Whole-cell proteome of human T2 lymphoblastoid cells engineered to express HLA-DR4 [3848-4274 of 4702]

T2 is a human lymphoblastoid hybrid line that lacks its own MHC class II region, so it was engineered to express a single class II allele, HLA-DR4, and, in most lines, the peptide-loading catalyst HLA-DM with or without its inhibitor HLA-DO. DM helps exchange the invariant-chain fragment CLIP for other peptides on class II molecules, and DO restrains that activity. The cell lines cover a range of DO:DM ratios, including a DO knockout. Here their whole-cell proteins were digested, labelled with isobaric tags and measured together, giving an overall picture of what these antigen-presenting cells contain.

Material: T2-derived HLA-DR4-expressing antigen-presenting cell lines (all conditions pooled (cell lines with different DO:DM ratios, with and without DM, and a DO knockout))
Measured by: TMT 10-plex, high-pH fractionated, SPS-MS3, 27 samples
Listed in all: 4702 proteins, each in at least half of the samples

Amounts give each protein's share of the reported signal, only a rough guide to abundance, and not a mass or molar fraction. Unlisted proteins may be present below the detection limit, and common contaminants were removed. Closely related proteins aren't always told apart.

BRCA1 associated RING domain 1 (BARD1): 26 ppm
Protein-lysine N-trimethyltransferase SMYD5 (SMYD5): 26 ppm
Serine dehydratase-like, isoform CRA_a (SDSL): 26 ppm
Ubiquinol-cytochrome c reductase complex assembly factor 4 (UQCC4): 26 ppm
Interleukin-27 subunit beta (EBI3): 26 ppm
Small ribosomal subunit protein uS3m (MRPS24): 26 ppm
Chromosome 6 open reading frame 130, isoform CRA_b (C6orf130): 26 ppm
BRISC and BRCA1-A complex member 2 (BABAM2): 26 ppm
Chromosome 12 open reading frame 43, isoform CRA_a (C12orf43): 26 ppm
Transmembrane protein 230 (TMEM230): 26 ppm
Formin-like protein 3 (FMNL3): 26 ppm
Kinesin-like protein KIF13B (KIF13B): 26 ppm
NTF2-related export protein 1 (NXT1): 26 ppm
Uridine kinase (UCK2): 26 ppm
Mediator of RNA polymerase II transcription subunit 21 (MED21): 26 ppm
NAD-dependent protein deacetylase sirtuin-1 (SIRT1): 26 ppm
PPM2C protein (PPM2C): 26 ppm
Heme A synthase COX15 (COX15): 26 ppm
cDNA FLJ35627 fis, clone SPLEN2011139, highly similar to AMSH-like protease (EC 3.1.2.15) (B3KS69): 26 ppm
Tonsoku-like protein (TONSL): 26 ppm
Exopolyphosphatase PRUNE1 (PRUNE1): 26 ppm
Trafficking protein particle complex subunit 9 (TRAPPC9): 26 ppm
Mismatch repair endonuclease PMS2 (PMS2): 26 ppm
Transcription elongation factor A protein-like 6 (TCEAL6): 26 ppm
Probable E3 ubiquitin-protein ligase HECTD4 (HECTD4): 26 ppm
Myosin phosphatase Rho-interacting protein (MPRIP): 26 ppm
Phosphatidylinositol-4-phosphate 3-kinase, catalytic subunit type 2 alpha (PIK3C2A): 26 ppm
GRAP2 protein (GRAP2): 26 ppm
Macrophage erythroblast attacher (MAEA): 26 ppm
Protein transport protein Sec61 subunit beta (SEC61B): 26 ppm
Gem-associated protein 8 (GEMIN8): 26 ppm
Putative nucleoside diphosphate kinase (NME2P1): 26 ppm
Ribonuclease P protein subunit p38 (RPP38): 26 ppm
Cytochrome c oxidase subunit 7A2, mitochondrial (COX7A2): 26 ppm
FAST kinase domain-containing protein 1, mitochondrial (FASTKD1): 26 ppm
Presenilin-associated rhomboid-like protein, mitochondrial (PARL): 26 ppm
Signal peptidase complex subunit 1 (SPCS1): 26 ppm
Gastrotropin (FABP6): 25 ppm
Gamma-tubulin complex component 6 (TUBGCP6): 25 ppm
tRNA-specific adenosine deaminase 2 (ADAT2): 25 ppm
Hect (Homologous to the E6-AP (UBE3A) carboxyl terminus) domain and RCC1 (CHC1)-like domain (RLD) 1, isoform CRA_b (HERC1): 25 ppm
Aldehyde dehydrogenase 1A1 (ALDH1A1): 25 ppm
Sentrin-specific protease 1 (SENP1): 25 ppm
KIAA0863 protein, isoform CRA_a (KIAA0863): 25 ppm
Vascular endothelial zinc finger 1 (VEZF1): 25 ppm
SLC35A4 upstream open reading frame protein (SLC35A4): 25 ppm
Myotubularin related protein 3 (MTMR3): 25 ppm
Radical S-adenosyl methionine domain-containing protein 1, mitochondrial (RSAD1): 25 ppm
Guanine nucleotide-binding protein subunit beta-like protein 1 (GNB1L): 25 ppm
Proteoglycan 1, secretory granule, isoform CRA_a (PRG1): 25 ppm
cDNA FLJ77685 (A8K3X3): 25 ppm
Protein SPT2 homolog (SPTY2D1): 25 ppm
Uracil-DNA glycosylase (UNG): 25 ppm
NADH dehydrogenase [ubiquinone] 1 subunit C1, mitochondrial (NDUFC1): 25 ppm
Zinc finger protein 581 (ZNF581): 25 ppm
General transcription factor IIH subunit 3 (GTF2H3): 25 ppm
Tissue alpha-L-fucosidase (FUCA1): 25 ppm
Leucine-rich repeat-containing protein 40 (LRRC40): 25 ppm
Uroporphyrinogen decarboxylase (UROD): 25 ppm
cDNA, FLJ92954, highly similar to Homo sapiens TAF9-like RNA polymerase II, TATA box binding protein (TBP)-associated factor, 31kDa (TAF9L), mRNA (B2R6H6): 25 ppm
Complex III assembly factor LYRM7 (LYRM7): 25 ppm
Very-long-chain (3R)-3-hydroxyacyl-CoA dehydratase 2 (HACD2): 25 ppm
cDNA FLJ52573, highly similar to Elongation factor 1-alpha 1 (B4DNE0): 25 ppm
M-phase phosphoprotein 6 (MPHOSPH6): 25 ppm
Phosphatidylinositol 4-kinase beta (PI4KB): 25 ppm
Activator of basal transcription 1 (ABT1): 25 ppm
Sorting nexin-3 (SNX3): 25 ppm
Zinc finger and BTB domain-containing protein 1 (ZBTB1): 25 ppm
GRIP and coiled-coil domain containing 1 (GCC1): 25 ppm
Gamma-tubulin complex component 3 (TUBGCP3): 25 ppm
Annexin (Q59EP1): 25 ppm
Striatin-interacting protein 1 (A8K4U4): 25 ppm
Mitochondrial thiamine pyrophosphate carrier (DKFZp667O1614): 25 ppm
Syntaxin-6 (STX6): 25 ppm
Endoplasmic reticulum metallopeptidase 1 (ERMP1): 25 ppm
Geranylgeranyl diphosphate synthase 1, isoform CRA_a (GGPS1): 25 ppm
Methylenetetrahydrofolate reductase (NADPH) (MTHFR): 24 ppm
RAB11A, member RAS oncogene family, isoform CRA_a (RAB11A): 24 ppm
DmX-like protein 2 (DMXL2): 24 ppm
Uridine kinase (Q53HM1): 24 ppm
KIAA0971, isoform CRA_b (KIAA0971): 24 ppm
PHD finger protein 16, isoform CRA_a (PHF16): 24 ppm
NADH dehydrogenase [ubiquinone] iron-sulfur protein 7, mitochondrial (NDUFS7): 24 ppm
RNA pseudouridylate synthase domain containing 4, isoform CRA_a (RPUSD4): 24 ppm
Myelin basic protein (MBP): 24 ppm
Syntaxin-11 (STX11): 24 ppm
Inositol hexaphosphate kinase 1, isoform CRA_a (IHPK1): 24 ppm
cDNA FLJ16452 fis, clone BRAWH3002467, highly similar to RAB GDP DISSOCIATION INHIBITOR BETA (B3KVE3): 24 ppm
Cell division cycle 34, isoform CRA_a (CDC34): 24 ppm
cDNA FLJ55972, highly similar to Methyl-CpG-binding domain protein 1 (B4DI41): 24 ppm
LEM domain-containing protein 2 (LEMD2): 24 ppm
Transcriptional regulator Kaiso (ZBTB33): 24 ppm
ATP synthase mitochondrial F1 complex assembly factor 1 (ATPAF1): 24 ppm
Sodium-coupled neutral amino acid transporter 1 (SLC38A1): 24 ppm
Iron-sulfur cluster co-chaperone protein HscB (HSCB): 24 ppm
Synaptogyrin (SYNGR2): 24 ppm
Glomulin (GLMN): 24 ppm
D-beta-hydroxybutyrate dehydrogenase, mitochondrial (BDH1): 24 ppm
Proline-serine-threonine phosphatase interacting protein 2 isoform 2 (PSTPIP2): 24 ppm
TAO kinase 1, isoform CRA_a (TAOK1): 24 ppm
Mothers against decapentaplegic homolog 2 (SMAD2): 24 ppm
CREB-binding protein (CREBBP): 24 ppm
Large ribosomal subunit protein uL16m (MRPL16): 24 ppm
tRNA:m(4)X modification enzyme TRM13 homolog (TRMT13): 24 ppm
tRNA (carboxymethyluridine(34)-5-O)-methyltransferase ALKBH8 (ALKBH8): 24 ppm
Neutral cholesterol ester hydrolase 1 (NCEH1): 24 ppm
Ashwin (C2orf49): 24 ppm
Autism susceptibility gene 2 protein (AUTS2): 24 ppm
Glutamate--cysteine ligase regulatory subunit (GCLM): 24 ppm
Serine/threonine-protein phosphatase 2A 56 kDa regulatory subunit gamma isoform (PPP2R5C): 24 ppm
DNA-directed RNA polymerase I subunit RPA34 (POLR1G): 24 ppm
BRD4-interacting chromatin-remodeling complex-associated protein (BICRA): 24 ppm
WD repeat domain 45, isoform CRA_a (WDR45): 24 ppm
Eukaryotic translation initiation factor 4 gamma 1 (EIF4G1): 24 ppm
Endonuclease III-like protein 1 (NTHL1): 24 ppm
DNA-3-methyladenine glycosylase (MPG): 23 ppm
Citrate lyase beta like, isoform CRA_a (CLYBL): 23 ppm
FAD synthase (FLAD1): 23 ppm
Src kinase-associated phosphoprotein 2 (SKAP2): 23 ppm
Constitutive coactivator of peroxisome proliferator-activated receptor gamma (FAM120B): 23 ppm
Diacylglycerol kinase zeta (DGKZ): 23 ppm
cDNA, FLJ95044, highly similar to Homo sapiens interleukin-1 receptor-associated kinase 4 (IRAK4), mRNA (B2RAP9): 23 ppm
LysM and putative peptidoglycan-binding domain-containing protein 2 (LYSMD2): 23 ppm
Egl nine homolog 1 (EGLN1): 23 ppm
Merlin (NF2): 23 ppm
cAMP responsive element binding protein 1 (CREB1): 23 ppm
Phospholipid-transporting ATPase (Q59EX4): 23 ppm
Cytochrome c oxidase assembly factor 6 homolog (COA6): 23 ppm
Large ribosomal subunit protein uL2m (MRPL2): 23 ppm
ARV1 homolog (Yeast), isoform CRA_b (ARV1): 23 ppm
ASNSD1 upstream open reading frame protein (ASDURF): 23 ppm
Excision repair cross-complementing rodent repair deficiency, complementation group 6 (ERCC6): 23 ppm
Terminal uridylyltransferase 7 (TUT7): 23 ppm
BTB/POZ domain-containing adapter for CUL3-mediated RhoA degradation protein 3 (KCTD10): 23 ppm
Uncharacterized protein KIAA2013 (KIAA2013): 23 ppm
Atypical chemokine receptor 3 (ACKR3): 23 ppm
ATP synthase subunit a (ATP6): 23 ppm
Poly [ADP-ribose] polymerase 2 (PARP2): 23 ppm
Acyl-CoA:lysophosphatidylglycerol acyltransferase 1 (LPGAT1): 23 ppm
Pericentrin (PCNT): 23 ppm
Tubulin beta-2A chain (TUBB2A): 23 ppm
Nuclear envelope pore membrane protein POM 121C (POM121C): 23 ppm
PX domain-containing protein kinase-like protein (PXK): 23 ppm
Pre-mRNA-splicing factor 18 (PRPF18): 23 ppm
Large ribosomal subunit protein bL9m (MRPL9): 23 ppm
Enhancer of zeste homolog 2 (Drosophila) (EZH2): 23 ppm
HAUS augmin-like complex subunit 4 (HAUS4): 23 ppm
HEAT repeat-containing protein 6 (HEATR6): 23 ppm
Calcium-regulated heat-stable protein 1 (CARHSP1): 23 ppm
NADH dehydrogenase (Ubiquinone) 1 beta subcomplex, 1, 7kDa, isoform CRA_a (NDUFB1): 23 ppm
Splicing factor Cactin (CACTIN): 23 ppm
Cytochrome b-c1 complex subunit 9 (UQCR10): 23 ppm
Chemokine receptor isoform 3 (CXCR4): 23 ppm
Integrator complex subunit 12, isoform CRA_a (INTS12): 23 ppm
Deoxynucleotidyltransferase terminal-interacting protein 1 (DNTTIP1): 23 ppm
Cell division cycle associated 7-like, isoform CRA_d (CDCA7L): 23 ppm
Dehydrogenase/reductase SDR family member 7B (DHRS7B): 23 ppm
Inhibitor of nuclear factor kappa-B kinase subunit beta (IKBKB): 22 ppm
Trafficking protein particle complex subunit 2B (TRAPPC2B): 22 ppm
Xaa-Pro aminopeptidase 3 (XPNPEP3): 22 ppm
Histone deacetylase (HDAC7): 22 ppm
Paraoxonase 2, isoform CRA_a (PON2): 22 ppm
2-hydroxyacyl-CoA lyase 2 (ILVBL): 22 ppm
Putative NFkB activating protein (TMEM9B): 22 ppm
cDNA FLJ61655, highly similar to Phosphorylated CTD-interacting factor 1 (B7Z5U5): 22 ppm
Conserved telomere capping protein 1 (CTC1): 22 ppm
cDNA FLJ52047, highly similar to SLAM family member 6 (B4E1U5): 22 ppm
Arfaptin-2 (ARFIP2): 22 ppm
Queuine tRNA-ribosyltransferase accessory subunit 2 (QTRT2): 22 ppm
ATP-binding cassette, sub-family D (ALD), member 4, isoform CRA_b (ABCD4): 22 ppm
SHC SH2-domain binding protein 1, isoform CRA_a (SHCBP1): 22 ppm
Sorting nexin-17 (SNX17): 22 ppm
Sigma intracellular receptor 2 (TMEM97): 22 ppm
Leukocyte antigen CD37 (CD37): 22 ppm
cDNA FLJ55996, highly similar to Conserved oligomeric Golgi complex component 8 (COG8): 22 ppm
Melanoregulin (MREG): 22 ppm
Nuclear receptor subfamily 2, group C, member 2, isoform CRA_a (NR2C2): 22 ppm
Neugrin (NGRN): 22 ppm
F-box only protein 30 (FBXO30): 22 ppm
tRNA dimethylallyltransferase (TRIT1): 22 ppm
Lymphokine-activated killer T-cell-originated protein kinase (PBK): 22 ppm
Shiftless antiviral inhibitor of ribosomal frameshifting protein (SHFL): 22 ppm
Histone-lysine N-methyltransferase SETDB1 (SETDB1): 22 ppm
Bifunctional 3'-5' exonuclease/ATP-dependent helicase WRN (WRN): 22 ppm
Ubiquitin-conjugating enzyme E2 G1 (UBE2G1): 22 ppm
Cellular tumor antigen p53 (TP53): 22 ppm
cDNA FLJ56349, highly similar to Homo sapiens ninjurin 2 (NINJ2), mRNA (B4DJC1): 22 ppm
Nuclear respiratory factor 1, isoform CRA_b (NRF1): 22 ppm
Dystrobrevin binding protein 1 isoform 1 (DTNBP1): 22 ppm
Sedoheptulokinase (A0A0B4J2A0): 22 ppm
Caspase activity and apoptosis inhibitor 1 (CAAP1): 22 ppm
Ribonuclease P protein subunit p29 (POP4): 22 ppm
B3GAT3 protein (B3GAT3): 22 ppm
Branched-chain alpha-ketoacid dehydrogenase kinase (BCKDK): 22 ppm
Transcription factor AP-4 (TFAP4): 22 ppm
Ethanolamine kinase 1 (ETNK1): 22 ppm
Rab9 effector protein with kelch motifs isoform 1 (RABEPK): 22 ppm
Spectrin domain with coiled-coils 1, isoform CRA_a (SPECC1): 22 ppm
DDB1- and CUL4-associated factor 11 (DCAF11): 22 ppm
Tyrosine-protein kinase Fer (FER): 22 ppm
Peroxisomal membrane protein PEX16 (PEX16): 22 ppm
Leucine-rich repeat-containing protein 14 (LRRC14): 22 ppm
Ras-related protein Rab-2B (RAB2B): 22 ppm
Diacylglycerol lipase-beta (DAGLB): 22 ppm
ER membrane protein complex subunit 5 (MMGT1): 22 ppm
GTPase Era, mitochondrial (ERAL1): 22 ppm
Solute carrier family 19 (Folate transporter), member 1, isoform CRA_f (SLC19A1): 22 ppm
Armadillo-like helical domain-containing protein 3 (ARMH3): 22 ppm
Cerebral cavernous malformations 2 protein (CCM2): 22 ppm
Oxidized purine nucleoside triphosphate hydrolase (NUDT1): 22 ppm
PSMC3 interacting protein, isoform CRA_a (PSMC3IP): 22 ppm
mRNA decay activator protein ZFP36L2 (ZFP36L2): 22 ppm
Putative DENN domain-containing protein 10 B (DENND10P1): 22 ppm
cDNA FLJ10398 fis, clone NT2RM4000349, highly similar to Homo sapiens basic leucine zipper and W2 domains 2 (BZW2), mRNA (B3KM68): 22 ppm
Myotubularin-related protein 5 (SBF1): 21 ppm
ATP synthase subunit gamma (B4DL14): 21 ppm
[Pyruvate dehydrogenase (acetyl-transferring)] kinase isozyme 3, mitochondrial (PDK3): 21 ppm
Chromobox protein homolog 8 (CBX8): 21 ppm
Baculoviral IAP repeat-containing 5 (BIRC5): 21 ppm
Serine/threonine-protein kinase TAO2 (TAOK2): 21 ppm
Putative map kinase interacting kinase (A4CYL7): 21 ppm
PCTAIRE protein kinase 3, isoform CRA_a (PCTK3): 21 ppm
Tyrosine-protein phosphatase non-receptor type 2 (PTPN2): 21 ppm
40S ribosomal protein S15a (H3BN98): 21 ppm
OX-2 membrane glycoprotein (CD200): 21 ppm
Mediator of RNA polymerase II transcription subunit 27 (MED27): 21 ppm
Glutathione-specific gamma-glutamylcyclotransferase 2 (CHAC2): 21 ppm
Histone-lysine N-methyltransferase 2D (KMT2D): 21 ppm
Pentatricopeptide repeat-containing protein 2, mitochondrial (PTCD2): 21 ppm
Leucine rich repeat containing 20, isoform CRA_b (LRRC20): 21 ppm
Anaphase-promoting complex subunit 5 (ANAPC5): 21 ppm
COMM domain-containing protein 4 (COMMD4): 21 ppm
Coronin-1B (CORO1B): 21 ppm
Apoptotic protease-activating factor 1 (APAF1): 21 ppm
Mitochondrial import inner membrane translocase subunit Tim8 A (TIMM8A): 21 ppm
PRP40 pre-mRNA processing factor 40 homolog B (Yeast), isoform CRA_a (PRPF40B): 21 ppm
MICOS complex subunit MIC13 (C19orf70): 21 ppm
Activating signal cointegrator 1 complex subunit 2 (ASCC2): 21 ppm
E3 ubiquitin-protein ligase SHPRH (SHPRH): 21 ppm
Poly(rC)-binding protein 3 (PCBP3): 21 ppm
Cytochrome c oxidase copper chaperone (COX17): 21 ppm
Forkhead box protein P4 (FOXP4): 21 ppm
Receptor-type tyrosine-protein phosphatase (B7Z2A4): 21 ppm
Serine/threonine-protein phosphatase 2A catalytic subunit alpha isoform (PPP2CA): 21 ppm
Oxaloacetate tautomerase FAHD1, mitochondrial (FAHD1): 21 ppm
Krev interaction trapped protein 1 (KRIT1): 21 ppm
Uncharacterized protein (DKFZp547C195): 21 ppm
Chromosome 14 open reading frame 111, isoform CRA_c (DKFZp686O2396): 21 ppm
Fracture callus 1 homolog (Rat) (FXC1): 21 ppm
FAD-dependent oxidoreductase domain-containing protein 1 (FOXRED1): 21 ppm
FAS-associated death domain protein (FADD): 21 ppm
Zinc finger protein 706 (Q9HB72): 21 ppm
Casein kinase I isoform gamma-3 (CSNK1G3): 20 ppm
Transcription factor HIVEP2 (HIVEP2): 20 ppm
glutaminase (DKFZp686O15119): 20 ppm
3-hydroxyisobutyrate dehydrogenase (HIBADH): 20 ppm
Uncharacterized protein (DKFZP779L1558): 20 ppm
Unconventional myosin-Id (MYO1D): 20 ppm
UBX domain-containing protein 6 (UBXN6): 20 ppm
Transmembrane protein 223 (TMEM223): 20 ppm
Nischarin (NISCH): 20 ppm
Protein kinase, AMP-activated, beta 1 non-catalytic subunit, isoform CRA_a (PRKAB1): 20 ppm
Thioredoxin domain-containing protein 9 (TXNDC9): 20 ppm
Desumoylating isopeptidase 1 (DESI1): 20 ppm
Acyl-coenzyme A oxidase (ACOX1): 20 ppm
Chromodomain-helicase-DNA-binding protein 3 (CHD3): 20 ppm
Zinc finger, UBR1 type 1, isoform CRA_c (ZUBR1): 20 ppm
Vacuolar ATPase assembly protein VMA22 (VMA22): 20 ppm
Poly(A) polymerase gamma (PAPOLG): 20 ppm
Zinc finger, HIT type 3, isoform CRA_a (ZNHIT3): 20 ppm
Ubiquitin-conjugating enzyme E2 G2 (UBE2G2): 20 ppm
Glutamine-dependent NAD(+) synthetase (NADSYN1): 20 ppm
Peregrin (BRPF1): 20 ppm
Torsin family 1, member A (Torsin A), isoform CRA_a (TOR1A): 20 ppm
Gem-associated protein 6 (GEMIN6): 20 ppm
PIN2/TERF1-interacting telomerase inhibitor 1 (PINX1): 20 ppm
Death-associated protein kinase 1 (Q59H88): 20 ppm
Farnesyltransferase, CAAX box, alpha, isoform CRA_a (FNTA): 20 ppm
Nucleoporin p58/p45 (NUP58): 20 ppm
Glycine cleavage system H protein, mitochondrial (GCSH): 20 ppm
Nuclear body protein SP140-like protein (SP140L): 20 ppm
Transmembrane protein 245 (TMEM245): 20 ppm
cDNA FLJ39034 fis, clone NT2RP7008085, highly similar to Homo sapiens ring finger protein 123 (RNF123), mRNA (B3KU09): 20 ppm
GATOR1 complex protein NPRL3 (NPRL3): 20 ppm
Protein MON2 homolog (MON2): 20 ppm
WD repeat-containing protein 62 (WDR62): 20 ppm
cDNA, FLJ92544, highly similar to Homo sapiens lectin, mannose-binding 2-like (LMAN2L), mRNA (B2R5N4): 20 ppm
Target of EGR1 protein 1 (TOE1): 20 ppm
Tetratricopeptide repeat protein 39C (TTC39C): 20 ppm
Zinc finger C3H1 domain-containing protein (ZFC3H1): 20 ppm
Helicase with zinc finger, isoform CRA_a (HELZ): 20 ppm
EPM2A-interacting protein 1 (EPM2AIP1): 20 ppm
Vacuolar protein sorting-associated protein 26C (VPS26C): 20 ppm
Transmembrane protein 201 (TMEM201): 19 ppm
Kelch domain-containing protein 4 (KLHDC4): 19 ppm
cDNA FLJ90713 fis, clone PLACE1008315, highly similar to Probable dolichyl pyrophosphateGlc1Man9GlcNAc2 alpha-1,3- glucosyltransferase (EC 2.4.1.-) (B3KQL8): 19 ppm
Nuclear receptor coactivator 7 (NCOA7): 19 ppm
Forkhead box protein J3 (FOXJ3): 19 ppm
RIO kinase 3 (Yeast), isoform CRA_a (RIOK3): 19 ppm
G patch domain-containing protein 2 (GPATCH2): 19 ppm
Mitochondrial glutamate carrier 1 (SLC25A22): 19 ppm
Nuclear protein, ataxia-telangiectasia locus (NPAT): 19 ppm
DNA repair protein XRCC4 (XRCC4): 19 ppm
BTB domain containing 1 (BTBD1): 19 ppm
LSM8 homolog, U6 small nuclear RNA associated (S. cerevisiae) (LSM8): 19 ppm
Mitochondrial import inner membrane translocase subunit Tim23B (TIMM23B): 19 ppm
Receptor expression-enhancing protein 5 (REEP5): 19 ppm
Tripartite motif-containing protein 5 alpha (TRIM5): 19 ppm
Ubiquitin carboxyl-terminal hydrolase 25 (USP25): 19 ppm
Ras-related protein Rab-1B (RAB1B): 19 ppm
Rho GTPase activating protein (A9UK01): 19 ppm
Signal-induced proliferation-associated protein 1 (SIPA1): 19 ppm
Neuronal membrane glycoprotein M6-a (GPM6A): 19 ppm
Importin-8 (IPO8): 19 ppm
Glycogen synthase kinase 3 alpha, isoform CRA_a (GSK3A): 19 ppm
Vacuolar ATPase assembly integral membrane protein VMA21 (VMA21): 19 ppm
GATOR2 complex protein WDR59 (WDR59): 19 ppm
Ribosome production factor 1 (RPF1): 19 ppm
Small integral membrane protein 12 (SMIM12): 19 ppm
GIPC PDZ domain containing family, member 1, isoform CRA_a (GIPC1): 19 ppm
Mitogen-activated protein kinase-binding protein 1 (MAPKBP1): 19 ppm
AP-1 complex subunit sigma-1A (AP1S1): 19 ppm
Histone chaperone ASF1A (ASF1A): 19 ppm
Xylulose kinase (XYLB): 19 ppm
Influenza virus NS1A-binding protein (IVNS1ABP): 19 ppm
cDNA FLJ78675, highly similar to Homo sapiens stroma HMG-box containing protein (HBP2) mRNA (A8K6U2): 19 ppm
Squalene monooxygenase (SQLE): 19 ppm
Nck-associated protein 1 (NCKAP1): 19 ppm
GTPase, IMAP family member 2, isoform CRA_c (HIMAP2): 19 ppm
Guanine nucleotide-binding protein G(i) subunit alpha-3 (GNAI3): 19 ppm
WD repeat, sterile alpha motif and U-box domain containing 1, isoform CRA_a (WDSUB1): 19 ppm
MRG/MORF4L-binding protein (MRGBP): 19 ppm
Intracellular hyaluronan-binding protein 4 (HABP4): 19 ppm
CCR4-NOT transcription complex, subunit 4, isoform CRA_b (CNOT4): 19 ppm
Multifunctional procollagen lysine hydroxylase and glycosyltransferase LH3 (PLOD3): 19 ppm
Cytosolic phospholipase A2 (PLA2G4A): 19 ppm
tRNA (guanine-N(7)-)-methyltransferase non-catalytic subunit WDR4 (WDR4): 19 ppm
Transcription elongation factor A protein 2 (TCEA2): 19 ppm
E3 ubiquitin-protein ligase RNF185 (RNF185): 19 ppm
SLAM family member 6 (SLAMF6): 18 ppm
Probable ATP-dependent RNA helicase DDX59 (DDX59): 18 ppm
Mitochondrial fission regulator (B4DRE5): 18 ppm
cDNA, FLJ95758, highly similar to Homo sapiens GCIP-interacting protein p29 (P29), mRNA (B2RBX8): 18 ppm
Phosphatase and actin regulator 4 (PHACTR4): 18 ppm
Protein YIPF4 (YIPF4): 18 ppm
Vacuolar protein sorting-associated protein 72 homolog (VPS72): 18 ppm
Large ribosomal subunit protein uL14m (MRPL14): 18 ppm
Trafficking protein particle complex subunit 6B (TRAPPC6B): 18 ppm
Phospholipid transfer protein C2CD2L (C2CD2L): 18 ppm
cDNA FLJ50130, highly similar to Heterogeneous nuclear ribonucleoprotein Q (B7Z213): 18 ppm
Outer kinetochore KNL1 complex subunit KNL1 (KNL1): 18 ppm
RIMS-binding protein 2 (RIMBP2): 18 ppm
F-BAR and double SH3 domains protein 2 (FCHSD2): 18 ppm
cDNA FLJ10695 fis, clone NT2RP3000403, highly similar to WW domain-binding protein 4 (B3KMC8): 18 ppm
UPF0235 protein C15orf40 (C15orf40): 18 ppm
Glutamine synthetase (GLUL): 18 ppm
D-2-hydroxyglutarate dehydrogenase, mitochondrial (D2HGDH): 18 ppm
Guanine nucleotide-binding protein subunit alpha-13 (GNA13): 18 ppm
Major facilitator superfamily domain-containing protein 6 (MFSD6): 18 ppm
Interferon-induced protein with tetratricopeptide repeats 3, isoform CRA_a (IFIT3): 18 ppm
Putative GTP-binding protein 6 (GTPBP6): 18 ppm
Prenylated Rab acceptor protein 1 (RABAC1): 18 ppm
E3 ubiquitin-protein ligase rififylin (RFFL): 18 ppm
Intermembrane lipid transfer protein VPS13A (VPS13A): 18 ppm
CUE domain-containing protein 2 (CUEDC2): 18 ppm
Coiled-coil domain-containing protein 174 (CCDC174): 18 ppm
General transcription factor IIH subunit 2 (GTF2H2): 18 ppm
RNA binding motif protein, X-linked-like-1 (RBMXL1): 18 ppm
YEATS domain-containing protein 4 (YEATS4): 18 ppm
Ras and Rab interactor-like protein (RINL): 18 ppm
Cilia- and flagella-associated protein 410 (CFAP410): 18 ppm
Sodium/hydrogen exchanger (B4DK83): 18 ppm
cDNA, FLJ93361, highly similar to Homo sapiens membrane interacting protein of RGS16 (MIR16), mRNA (B2R7B1): 18 ppm
Huntingtin-interacting protein 1-related protein (HIP1R): 18 ppm
Ufm1-specific protease 2 (UFSP2): 18 ppm
Calcium and integrin-binding protein 1 (CIB1): 18 ppm
Serine/threonine-protein phosphatase 4 regulatory subunit 3B (PPP4R3B): 18 ppm
Protein-S-isoprenylcysteine O-methyltransferase (ICMT): 18 ppm
NADH dehydrogenase [ubiquinone] 1 alpha subcomplex subunit 11 (NDUFA11): 18 ppm
Protein kish (C1orf119): 18 ppm
Protein ENL (MLLT1): 18 ppm
Cytochrome c oxidase subunit 6B1 (COX6B1): 18 ppm
Inositol 1,3,4-triphosphate 5/6 kinase, isoform CRA_a (ITPK1): 18 ppm
Poly [ADP-ribose] polymerase (PARP10): 18 ppm
Septin-11 (SEPT11): 18 ppm
GEM-interacting protein (GMIP): 18 ppm
Large ribosomal subunit protein mL54 (MRPL54): 18 ppm
C2H2-type domain-containing protein (Q6YL39): 17 ppm
NADH dehydrogenase [ubiquinone] 1 beta subcomplex subunit 9 (NDUFB9): 17 ppm
Small ribosomal subunit protein bS16m (MRPS16): 17 ppm
Glutathione S-transferase Mu 4 (GSTM4): 17 ppm
cDNA, FLJ94931, highly similar to Homo sapiens zinc finger protein 148 (pHZ-52) (ZNF148), mRNA (B2RAI2): 17 ppm
Plexin-C1 (PLXNC1): 17 ppm
Protein FAM122B (SPACIA2): 17 ppm
Chromosome 1 open reading frame 198, isoform CRA_a (C1orf198): 17 ppm
Cytosolic Fe-S cluster assembly factor NUBP2 (NUBP2): 17 ppm
PR domain zinc finger protein 10 (PRDM10): 17 ppm
Nuclear receptor coactivator 2 (NCOA2): 17 ppm
HCG1991723, isoform CRA_a (hCG_1991723): 17 ppm
CCR4-NOT transcription complex subunit 11 (CNOT11): 17 ppm
Pterin-4-alpha-carbinolamine dehydratase 2 (PCBD2): 17 ppm
Serine/threonine-protein kinase 3 (STK3): 17 ppm
Establishment of cohesion 1 homolog 1 (S. cerevisiae), isoform CRA_b (ESCO1): 17 ppm
MIF4G domain-containing protein (MIF4GD): 17 ppm
Coiled-coil domain-containing protein 9 (CCDC9): 17 ppm
Persulfide dioxygenase ETHE1, mitochondrial (ETHE1): 17 ppm
Syntaxin-5 (STX5): 17 ppm
Rootletin (CROCC): 17 ppm
A/G-specific adenine DNA glycosylase (MUTYH): 17 ppm
Protein phosphatase 1 regulatory inhibitor subunit 16B (PPP1R16B): 17 ppm
Epimerase family protein SDR39U1 (SDR39U1): 17 ppm
WW domain-binding protein 2 (WBP2): 17 ppm
F-box/LRR-repeat protein 12 (FBXL12): 17 ppm
Tubulin alpha-1C chain (TUBA1C): 17 ppm
Selenoprotein F (SELENOF): 17 ppm
Peptide-N(4)-(N-acetyl-beta-glucosaminyl)asparagine amidase (NGLY1): 17 ppm
Arginyl-tRNA--protein transferase 1 (B4DR48): 17 ppm
cDNA FLJ52742, highly similar to Periphilin-1 (B7Z695): 17 ppm
NAD-dependent protein deacylase sirtuin-5, mitochondrial (SIRT5): 17 ppm
KIAA0241, isoform CRA_b (KIAA0241): 17 ppm
RNA-binding protein 45 (RBM45): 17 ppm
Tetraspanin (CD81): 17 ppm
Cytochrome c1, heme protein, mitochondrial (CYC1): 17 ppm
Phosphatidylinositol 5-phosphate 4-kinase type-2 beta (PIP4K2B): 17 ppm
KIAA0256 gene product, isoform CRA_a (KIAA0256): 17 ppm
cDNA, FLJ96431 (B2RD30): 17 ppm
Protein zwilch homolog (ZWILCH): 17 ppm